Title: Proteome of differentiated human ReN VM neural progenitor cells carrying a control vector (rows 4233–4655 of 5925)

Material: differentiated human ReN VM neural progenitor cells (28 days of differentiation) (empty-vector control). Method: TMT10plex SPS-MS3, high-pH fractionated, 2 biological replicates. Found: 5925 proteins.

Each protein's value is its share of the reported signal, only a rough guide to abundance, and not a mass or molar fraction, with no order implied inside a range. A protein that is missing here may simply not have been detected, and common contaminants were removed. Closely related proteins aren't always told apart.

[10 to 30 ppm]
ABCB10 (ATP-binding cassette sub-family B member 10, mitochondrial)
ABCC1 (Multidrug resistance-associated protein 1)
ABCD4 (Lysosomal cobalamin transporter ABCD4)
ABHD6 (Monoacylglycerol lipase ABHD6)
ACTR5 (Actin-related protein 5)
ADAM15 (Disintegrin and metalloproteinase domain-containing protein 15)
AFAP1 (Actin filament-associated protein 1)
AFG2B (ATPase family gene 2 protein homolog B)
AGO1 (Protein argonaute-1)
ALAD (Delta-aminolevulinic acid dehydratase)
ALG8 (Dolichyl pyrophosphate Glc1Man9GlcNAc2 alpha-1,3-glucosyltransferase)
ANKRD26 (Ankyrin repeat domain-containing protein 26)
ANKRD52 (Serine/threonine-protein phosphatase 6 regulatory ankyrin repeat subunit C)
ANKRD54 (Ankyrin repeat domain-containing protein 54)
AP3M2 (AP-3 complex subunit mu-2)
AP5B1 (AP-5 complex subunit beta-1)
APBB1 (Amyloid beta precursor protein binding family B member 1)
AQR (RNA helicase aquarius)
ARB2A (Cotranscriptional regulator ARB2A)
ARFRP1 (ADP-ribosylation factor-related protein 1)
ARL15 (ADP-ribosylation factor-like protein 15)
ARNT2 (Aryl hydrocarbon receptor nuclear translocator 2)
ASF1A (Histone chaperone ASF1A)
ASTN2 (Astrotactin-2)
ATF7IP (Activating transcription factor 7-interacting protein 1)
ATG5 (Autophagy protein 5)
ATG9A (Autophagy-related protein 9A)
ATOX1 (Copper transport protein ATOX1)
ATP6V1G2 (V-type proton ATPase subunit G 2)
ATPAF1 (ATP synthase mitochondrial F1 complex assembly factor 1)
B3GALT6 (Beta-1,3-galactosyltransferase 6)
BAG4 (BAG family molecular chaperone regulator 4)
BAIAP3 (BAI1-associated protein 3)
BBS2 (BBSome complex member BBS2)
BLOC1S5 (Biogenesis of lysosome-related organelles complex 1 subunit 5)
BMI1 (Polycomb complex protein BMI-1)
BOD1L1 (Biorientation of chromosomes in cell division protein 1-like 1)
BORCS5 (BLOC-1-related complex subunit 5)
BPGM (Bisphosphoglycerate mutase)
BRAP (BRCA1-associated protein)
BRD2 (Bromodomain-containing protein 2)
BRSK2 (Serine/threonine-protein kinase BRSK2)
BSDC1 (BSD domain-containing protein 1)
BTBD17 (BTB/POZ domain-containing protein 17)
C9orf78 (Splicing factor C9orf78)
CAAP1 (Caspase activity and apoptosis inhibitor 1)
CACNA2D2 (Voltage-dependent calcium channel subunit alpha-2/delta-2)
CADPS (Calcium-dependent secretion activator 1)
CAMKV (CaM kinase-like vesicle-associated protein)
CAPN7 (Calpain-7)
CBR3 (Carbonyl reductase [NADPH] 3)
CCDC50 (Coiled-coil domain-containing protein 50)
CCDC92 (Coiled-coil domain-containing protein 92)
CCPG1 (Cell cycle progression protein 1)
CDC23 (Cell division cycle protein 23 homolog)
CDC37L1 (Hsp90 co-chaperone Cdc37-like 1)
CDC42BPA (Serine/threonine-protein kinase MRCK alpha)
CDK14 (Cyclin-dependent kinase 14)
CDKN1B (Cyclin-dependent kinase inhibitor 1B)
CEP41 (Centrosomal protein of 41 kDa)
CFAP298 (Cilia- and flagella-associated protein 298)
CFAP410 (Cilia- and flagella-associated protein 410)
CFI (Complement factor I)
CHAMP1 (Chromosome alignment-maintaining phosphoprotein 1)
CHCHD4 (Mitochondrial intermembrane space import and assembly protein 40)
CHD6 (Chromodomain-helicase-DNA-binding protein 6)
CHD8 (Chromodomain-helicase-DNA-binding protein 8)
CHEK2 (Serine/threonine-protein kinase Chk2)
CHPF2 (Chondroitin sulfate glucuronyltransferase)
CHST3 (Carbohydrate sulfotransferase 3)
CLN3 (Battenin)
CLNS1A (Methylosome subunit pICln)
CNTNAP1 (Contactin-associated protein 1)
COMMD10 (COMM domain-containing protein 10)
COMMD6 (COMM domain-containing protein 6)
COQ8A (Atypical kinase COQ8A, mitochondrial)
COX7A2L (Cytochrome c oxidase subunit 7A2-like, mitochondrial)
CPLX1 (Complexin-1)
CRELD1 (Protein disulfide isomerase CRELD1)
CRLF1 (Cytokine receptor-like factor 1)
CSRP2 (Cysteine and glycine-rich protein 2)
CTSF (Cathepsin F)
CTSL (Procathepsin L)
CXorf38 (Uncharacterized protein CXorf38)
CYP2U1 (Cytochrome P450 2U1)
CYTH2 (Cytohesin-2)
DCAF16 (DDB1- and CUL4-associated factor 16)
DCAF8 (DDB1- and CUL4-associated factor 8)
DDR2 (Discoidin domain-containing receptor 2)
DDX20 (Probable ATP-dependent RNA helicase DDX20)
DDX41 (Probable ATP-dependent RNA helicase DDX41)
DDX51 (ATP-dependent RNA helicase DDX51)
DECR2 (Peroxisomal 2,4-dienoyl-CoA reductase [(3E)-enoyl-CoA-producing])
DEGS1 (Sphingolipid delta(4)-desaturase DES1)
DENND2A (DENN domain-containing protein 2A)
DFFB (DNA fragmentation factor subunit beta)
DHRS13 (Dehydrogenase/reductase SDR family member 13)
DHX57 (Putative ATP-dependent RNA helicase DHX57)
DIRAS1 (GTP-binding protein Di-Ras1)
DKK3 (Dickkopf-related protein 3)
DNAJC6 (Auxilin)
DNTTIP1 (Deoxynucleotidyltransferase terminal-interacting protein 1)
DOCK8 (Dedicator of cytokinesis protein 8)
DPY19L4 (Probable C-mannosyltransferase DPY19L4)
EBNA1BP2 (Probable rRNA-processing protein EBP2)
ECSIT (Evolutionarily conserved signaling intermediate in Toll pathway, mitochondrial)
EEF2K (Eukaryotic elongation factor 2 kinase)
EEPD1 (Endonuclease/exonuclease/phosphatase family domain-containing protein 1)
EHBP1 (EH domain-binding protein 1)
EIF1 (Eukaryotic translation initiation factor 1)
EIF2AK3 (Eukaryotic translation initiation factor 2-alpha kinase 3)
EIF4ENIF1 (Eukaryotic translation initiation factor 4E transporter)
ELOVL5 (Very long chain fatty acid elongase 5)
EML3 (Echinoderm microtubule-associated protein-like 3)
EPB41L5 (Band 4.1-like protein 5)
EPC1 (Enhancer of polycomb homolog 1)
EPHB1 (Ephrin type-B receptor 1)
EPHX2 (Bifunctional epoxide hydrolase 2)
ERBB4 (Receptor tyrosine-protein kinase erbB-4)
ERCC3 (General transcription and DNA repair factor IIH helicase/translocase subunit XPB)
EXOG (Nuclease EXOG, mitochondrial)
EXOSC8 (Exosome complex component RRP43)
EXOSC9 (Exosome complex component RRP45)
EXTL2 (Exostosin-like 2)
EYA3 (Protein phosphatase EYA3)
FAM210A (Protein FAM210A)
FASTKD5 (FAST kinase domain-containing protein 5, mitochondrial)
FBXL12 (F-box/LRR-repeat protein 12)
FBXO44 (F-box only protein 44)
FER (Tyrosine-protein kinase Fer)
FGD3 (FYVE, RhoGEF and PH domain-containing protein 3)
FIP1L1 (Pre-mRNA 3'-end-processing factor FIP1)
FLAD1 (FAD synthase)
FPGT (Fucose-1-phosphate guanylyltransferase)
FSTL1 (Follistatin-related protein 1)
FTSJ3 (pre-rRNA 2'-O-ribose RNA methyltransferase FTSJ3)
FUT8 (Alpha-(1,6)-fucosyltransferase)
GABBR2 (Gamma-aminobutyric acid type B receptor subunit 2)
GALNT16 (Polypeptide N-acetylgalactosaminyltransferase 16)
GCC1 (GRIP and coiled-coil domain-containing protein 1)
GFOD2 (Glucose-fructose oxidoreductase domain-containing protein 2)
GGA1 (ADP-ribosylation factor-binding protein GGA1)
GMPR (GMP reductase 1)
GNL2 (Nucleolar GTP-binding protein 2)
GON7 (EKC/KEOPS complex subunit GON7)
GPC1 (Glypican-1)
GRAMD1A (Protein Aster-A)
GRIA4 (Glutamate receptor 4)
GRID2 (Glutamate receptor ionotropic, delta-2)
GRK2 (Beta-adrenergic receptor kinase 1)
GTF2E2 (Transcription initiation factor IIE subunit beta)
GYG2 (Glycogenin-2)
HAUS5 (HAUS augmin-like complex subunit 5)
HAUS6 (HAUS augmin-like complex subunit 6)
HELZ (Probable helicase with zinc finger domain)
HERPUD1 (Homocysteine-responsive endoplasmic reticulum-resident ubiquitin-like domain member 1 protein)
HLTF (Helicase-like transcription factor)
HOMER1 (Homer protein homolog 1)
IFT172 (Intraflagellar transport protein 172 homolog)
IFT52 (Intraflagellar transport protein 52 homolog)
IFT70B (Intraflagellar transport protein 70B)
IFT74 (Intraflagellar transport protein 74 homolog)
IGF1R (Insulin-like growth factor 1 receptor)
IKBKG (NF-kappa-B essential modulator)
ING1 (Inhibitor of growth protein 1)
INTS10 (Integrator complex subunit 10)
INTS13 (Integrator complex subunit 13)
IRX3 (Iroquois-class homeodomain protein IRX-3)
ISCA2 (Iron-sulfur cluster assembly 2 homolog, mitochondrial)
ITCH (E3 ubiquitin-protein ligase Itchy homolog)
ITGA11 (Integrin alpha-11)
ITPRID2 (Protein ITPRID2)
JAG1 (Protein jagged-1)
JAK1 (Tyrosine-protein kinase JAK1)
JAKMIP2 (Janus kinase and microtubule-interacting protein 2)
KALRN (Kalirin)
KDM5C (Lysine-specific demethylase 5C)
KHDC4 (KH homology domain-containing protein 4)
KIF13A (Kinesin-like protein KIF13A)
KIF13B (Kinesin-like protein KIF13B)
KIN (DNA/RNA-binding protein KIN17)
KLHDC4 (Kelch domain-containing protein 4)
KPTN (KICSTOR complex protein kaptin)
KRI1 (Protein KRI1 homolog)
KRIT1 (Krev interaction trapped protein 1)
KSR1 (Kinase suppressor of Ras 1)
LIMD2 (LIM domain-containing protein 2)
LPCAT3 (Lysophospholipid acyltransferase 5)
LRP4 (Low-density lipoprotein receptor-related protein 4)
LRRFIP1 (Leucine-rich repeat flightless-interacting protein 1)
LTV1 (Protein LTV1 homolog)
MAGED1 (Melanoma-associated antigen D1)
MANBA (Beta-mannosidase)
MANBAL (Protein MANBAL)
MAP7D1 (MAP7 domain-containing protein 1)
MCAT (Malonyl-CoA-acyl carrier protein transacylase, mitochondrial)
MED18 (Mediator of RNA polymerase II transcription subunit 18)
MED24 (Mediator of RNA polymerase II transcription subunit 24)
MED27 (Mediator of RNA polymerase II transcription subunit 27)
MED8 (Mediator of RNA polymerase II transcription subunit 8)
MEGF9 (Multiple epidermal growth factor-like domains protein 9)
MEIS1 (Homeobox protein Meis1)
METTL5 (rRNA N(6)-adenosine-methyltransferase METTL5)
MFSD5 (Molybdate-anion transporter)
MICAL3 ([F-actin]-monooxygenase MICAL3)
MICU2 (Calcium uptake protein 2, mitochondrial)
MINDY1 (Ubiquitin carboxyl-terminal hydrolase MINDY-1)
MIOS (GATOR2 complex protein MIOS)
MKRN2 (E3 ubiquitin-protein ligase makorin-2)
MLYCD (Malonyl-CoA decarboxylase, mitochondrial)
MMTAG2 (Multiple myeloma tumor-associated protein 2)
MOB3A (MOB kinase activator 3A)
MORF4L1 (Mortality factor 4-like protein 1)
MORF4L2 (Mortality factor 4-like protein 2)
MRAS (Ras-related protein M-Ras)
MRM3 (rRNA methyltransferase 3, mitochondrial)
MTMR2 (Phosphatidylinositol-3,5-bisphosphate 3-phosphatase MTMR2)
MYLK (Myosin light chain kinase, smooth muscle)
NAB2 (NGFI-A-binding protein 2)
NACC1 (Nucleus accumbens-associated protein 1)
NADSYN1 (Glutamine-dependent NAD(+) synthetase)
NDUFA7 (NADH dehydrogenase [ubiquinone] 1 alpha subcomplex subunit 7)
NHEJ1 (Non-homologous end-joining factor 1)
NMT2 (Glycylpeptide N-tetradecanoyltransferase 2)
NOA1 (Nitric oxide-associated protein 1)
NOB1 (RNA-binding protein NOB1)
NOL3 (Nucleolar protein 3)
NR2F1 (COUP transcription factor 1)
NRF1 (Nuclear respiratory factor 1)
NSL1 (Kinetochore-associated protein NSL1 homolog)
NSUN5 (28S rRNA (cytosine-C(5))-methyltransferase)
NUP153 (Nuclear pore complex protein Nup153)
OAS3 (2'-5'-oligoadenylate synthase 3)
OBSL1 (Obscurin-like protein 1)
OGFOD3 (2-oxoglutarate and iron-dependent oxygenase domain-containing protein 3)
OPA3 (Optic atrophy 3 protein)
OSBPL2 (Oxysterol-binding protein-related protein 2)
PAAF1 (Proteasomal ATPase-associated factor 1)
PAG1 (Phosphoprotein associated with glycosphingolipid-enriched microdomains 1)
PAIP2 (Polyadenylate-binding protein-interacting protein 2)
PALD1 (Paladin)
PAM (Peptidyl-glycine alpha-amidating monooxygenase)
PARD3 (Partitioning defective 3 homolog)
PARL (Presenilin-associated rhomboid-like protein, mitochondrial)
PARP14 (Protein mono-ADP-ribosyltransferase PARP14)
PATL1 (Protein PAT1 homolog 1)
PAXX (Protein PAXX)
PCDH15 (Protocadherin-15)
PCGF2 (Polycomb group RING finger protein 2)
PDIA5 (Protein disulfide-isomerase A5)
PES1 (Pescadillo homolog)
PEX6 (Peroxisomal ATPase PEX6)
PFKFB2 (6-phosphofructo-2-kinase/fructose-2,6-bisphosphatase 2)
PGM5 (Phosphoglucomutase-like protein 5)
PIEZO1 (Piezo-type mechanosensitive ion channel component 1)
PIK3R1 (Phosphatidylinositol 3-kinase regulatory subunit alpha)
PIP4K2C (Phosphatidylinositol 5-phosphate 4-kinase type-2 gamma)
PIP5K1C (Phosphatidylinositol 4-phosphate 5-kinase type-1 gamma)
PKN1 (Serine/threonine-protein kinase N1)
PLA2G15 (Lysosomal phospholipase A and acyltransferase)
PLEKHA5 (Pleckstrin homology domain-containing family A member 5)
PLEKHA7 (Pleckstrin homology domain-containing family A member 7)
PLXNA4 (Plexin-A4)
PLXNB3 (Plexin-B3)
PNMA2 (Paraneoplastic antigen Ma2)
POGZ (Pogo transposable element with ZNF domain)
POLA1 (DNA polymerase alpha catalytic subunit)
POLB (DNA polymerase beta)
POLD3 (DNA polymerase delta subunit 3)
POLE3 (DNA polymerase epsilon subunit 3)
POLI (DNA polymerase iota)
POLR1A (DNA-directed RNA polymerase I subunit RPA1)
POLR2I (DNA-directed RNA polymerase II subunit RPB9)
POMT2 (Protein O-mannosyl-transferase 2)
PPFIA3 (Liprin-alpha-3)
PPP1R12C (Protein phosphatase 1 regulatory subunit 12C)
PPP2R2D (Serine/threonine-protein phosphatase 2A 55 kDa regulatory subunit B delta isoform)
PRRC2B (Protein PRRC2B)
PTN (Pleiotrophin)
PUDP (Pseudouridine-5'-phosphatase)
PUM2 (Pumilio homolog 2)
PUS3 (tRNA pseudouridine(38/39) synthase)
PWP2 (Periodic tryptophan protein 2 homolog)
RAB34 (Ras-related protein Rab-34)
RAB39A (Ras-related protein Rab-39A)
RAB3C (Ras-related protein Rab-3C)
RAB4B (Ras-related protein Rab-4B)
RABGAP1L (Rab GTPase-activating protein 1-like, isoform 10)
RAF1 (RAF proto-oncogene serine/threonine-protein kinase)
RASA3 (Ras GTPase-activating protein 3)
RBM6 (RNA-binding protein 6)
RER1 (Protein RER1)
RFC5 (Replication factor C subunit 5)
RFK (Riboflavin kinase)
RFX2 (DNA-binding protein RFX2)
RGL2 (Ral guanine nucleotide dissociation stimulator-like 2)
RMND5A (E3 ubiquitin-protein transferase RMND5A)
RNASEH2B (Ribonuclease H2 subunit B)
RNF13 (E3 ubiquitin-protein ligase RNF13)
RNGTT (mRNA-capping enzyme)
RPAP1 (RNA polymerase II-associated protein 1)
RPS6KA5 (Ribosomal protein S6 kinase alpha-5)
RPS6KB1 (Ribosomal protein S6 kinase beta-1)
RTN4IP1 (NAD(P)H oxidoreductase RTN4IP1, mitochondrial)
S1PR1 (Sphingosine 1-phosphate receptor 1)
SAMD4A (Protein Smaug homolog 1)
SCAI (Protein SCAI)
SCPEP1 (Retinoid-inducible serine carboxypeptidase)
SEMA3A (Semaphorin-3A)
SEMA5B (Semaphorin-5B)
SEMA6A (Semaphorin-6A)
SENP3 (Sentrin-specific protease 3)
SGTB (Small glutamine-rich tetratricopeptide repeat-containing protein beta)
SH3BP5L (SH3 domain-binding protein 5-like)
SH3GL2 (Endophilin-A1)
SLAIN1 (SLAIN motif-containing protein 1)
SLC25A23 (Mitochondrial adenyl nucleotide antiporter SLC25A23)
SLC29A1 (Equilibrative nucleoside transporter 1)
SLC39A11 (Zinc transporter ZIP11)
SLC43A2 (Large neutral amino acids transporter small subunit 4)
SLC44A2 (Choline transporter-like protein 2)
SLC4A2 (Anion exchange protein 2)
SLC6A1 (Sodium- and chloride-dependent GABA transporter 1)
SLC7A6OS (Probable RNA polymerase II nuclear localization protein SLC7A6OS)
SLIT1 (Slit homolog 1 protein)
SLMAP (Sarcolemmal membrane-associated protein)
SLTM (SAFB-like transcription modulator)
SMG1 (Serine/threonine-protein kinase SMG1)
SMN1 (Survival motor neuron protein)
SMNDC1 (Survival of motor neuron-related-splicing factor 30)
SMPD1 (Sphingomyelin phosphodiesterase)
SMUG1 (Single-strand selective monofunctional uracil DNA glycosylase)
SMYD3 (Histone-lysine N-methyltransferase SMYD3)
SNX13 (Sorting nexin-13)
SNX17 (Sorting nexin-17)
SOX6 (Transcription factor SOX-6)
SPATA20 (Spermatogenesis-associated protein 20)
SPR (Sepiapterin reductase)
SRCAP (Helicase SRCAP)
SSBP3 (Single-stranded DNA-binding protein 3)
STARD3 (StAR-related lipid transfer protein 3)
STAT2 (Signal transducer and activator of transcription 2)
STIM1 (Stromal interaction molecule 1)
STK11IP (Serine/threonine-protein kinase 11-interacting protein)
STK32C (Serine/threonine-protein kinase 32C)
STRBP (Spermatid perinuclear RNA-binding protein)
STRIP1 (Striatin-interacting protein 1)
STX2 (Syntaxin-2)
SUDS3 (Sin3 histone deacetylase corepressor complex component SDS3)
SUGP1 (SURP and G-patch domain-containing protein 1)
SZRD1 (SUZ RNA-binding domain-containing)
TAB1 (TGF-beta-activated kinase 1 and MAP3K7-binding protein 1)
TADA2B (Transcriptional adapter 2-beta)
TAF15 (TATA-binding protein-associated factor 2N)
TAF6 (Transcription initiation factor TFIID subunit 6)
TANC1 (Protein TANC1)
TAPT1 (Transmembrane anterior posterior transformation protein 1 homolog)
TBC1D10B (TBC1 domain family member 10B)
TBC1D20 (TBC1 domain family member 20)
TBPL2 (TATA box-binding protein-like 2)
TDP1 (Tyrosyl-DNA phosphodiesterase 1)
TENM3 (Teneurin-3)
TFIP11 (Tuftelin-interacting protein 11)
TGFB2 (Transforming growth factor beta-2 proprotein)
TGS1 (Trimethylguanosine synthase)
THOC1 (THO complex subunit 1)
THOC2 (THO complex subunit 2)
THOC6 (THO complex subunit 6)
TIMM10B (Mitochondrial import inner membrane translocase subunit Tim10 B)
TIMM22 (Mitochondrial import inner membrane translocase subunit Tim22)
TLE3 (Transducin-like enhancer protein 3)
TLE5 (TLE family member 5)
TLK2 (Serine/threonine-protein kinase tousled-like 2)
TMEM160 (Transmembrane protein 160)
TMEM38B (Trimeric intracellular cation channel type B)
TMF1 (TATA element modulatory factor)
TOR1AIP2 (Torsin-1A-interacting protein 2)
TP53BP2 (Apoptosis-stimulating of p53 protein 2)
TPD52 (Tumor protein D52)
TPPP (Tubulin polymerization-promoting protein)
TRABD (TraB domain-containing protein)
TRAPPC4 (Trafficking protein particle complex subunit 4)
TRIM13 (E3 ubiquitin-protein ligase TRIM13)
TRIM27 (Zinc finger protein RFP)
TRMT2A (tRNA (uracil-5-)-methyltransferase homolog A)
TSC22D4 (TSC22 domain family protein 4)
TSR2 (Pre-rRNA-processing protein TSR2 homolog)
TTC13 (Tetratricopeptide repeat protein 13)
TTI1 (TELO2-interacting protein 1 homolog)
TUBA1C (Tubulin alpha-1C chain)
TUBA4A (Tubulin alpha-4A chain)
UBA52 (Ubiquitin-ribosomal protein eL40 fusion protein)
UBAP2 (Ubiquitin-associated protein 2)
UBASH3B (Ubiquitin-associated and SH3 domain-containing protein B)
UBE2L6 (Ubiquitin/ISG15-conjugating enzyme E2 L6)
UBE2Q1 (Ubiquitin-conjugating enzyme E2 Q1)
UBIAD1 (UbiA prenyltransferase domain-containing protein 1)
UCKL1 (Uridine-cytidine kinase-like 1)
UEVLD (Ubiquitin-conjugating enzyme E2 variant 3)
USP19 (Ubiquitin carboxyl-terminal hydrolase 19)
USP30 (Ubiquitin carboxyl-terminal hydrolase 30)
VCAM1 (Vascular cell adhesion protein 1)
VIRMA (Protein virilizer homolog)
VLDLR (Very low-density lipoprotein receptor)
VMA22 (Vacuolar ATPase assembly protein VMA22)
VPS37A (Vacuolar protein sorting-associated protein 37A)
WBP4 (WW domain-binding protein 4)
WDR13 (WD repeat-containing protein 13)
WDR4 (tRNA (guanine-N(7)-)-methyltransferase non-catalytic subunit WDR4)
WDR54 (WD repeat-containing protein 54)
WDR70 (WD repeat-containing protein 70)
WDR89 (WD repeat-containing protein 89)
XAB2 (Pre-mRNA-splicing factor SYF1)
XRCC4 (DNA repair protein XRCC4)
ZC3H7A (Zinc finger CCCH domain-containing protein 7A)
ZFYVE21 (Zinc finger FYVE domain-containing protein 21)
ZNF184 (Zinc finger protein 184)
ZNF423 (Zinc finger protein 423)
ZNF598 (E3 ubiquitin-protein ligase ZNF598)
ZNF622 (Cytoplasmic 60S subunit biogenesis factor ZNF622)
ZNFX1 (NFX1-type zinc finger-containing protein 1)
ZYX (Zyxin)
ZZEF1 (Zinc finger ZZ-type and EF-hand domain-containing protein 1)